Title: IMK2 (Probably inactive leucine-rich repeat receptor-like protein kinase IMK2) in Arabidopsis thaliana

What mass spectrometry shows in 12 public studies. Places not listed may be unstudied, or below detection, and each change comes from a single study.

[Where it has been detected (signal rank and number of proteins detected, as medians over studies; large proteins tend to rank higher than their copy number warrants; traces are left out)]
seed — #710 of 7800 (1 study)
cell suspension culture — #1400 of 4800 (1 study)
cultured cells — #2000 of 5100 (2 studies, 2000 to 2100)
root — #4200 of 6600 (3 studies, 3000 to 4400)
whole plant — #4800 of 8300 (2 studies, 4000 to 5600)

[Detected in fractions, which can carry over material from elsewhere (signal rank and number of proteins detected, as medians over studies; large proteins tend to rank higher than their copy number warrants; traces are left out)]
cultured cells, clathrin-coated vesicles — #290 of 3400 (1 study)
root, plasma membrane — #440 of 4800 (1 study)

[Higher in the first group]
Cvi-0 vs Col-0, imbibed seeds, monosomal fraction — seeds of Arabidopsis thaliana accession Cvi-0 vs seeds of Arabidopsis thaliana accession Col-0 — 2.4× (n=3)
Cvi-0 vs Col-0, imbibed seeds, polysomal fraction — seeds of Arabidopsis thaliana accession Cvi-0 vs seeds of Arabidopsis thaliana accession Col-0 — 1.8× (n=3)

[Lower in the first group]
light-grown vs dark-grown — Arabidopsis thaliana cell suspension cultures — 1.8× (n=4)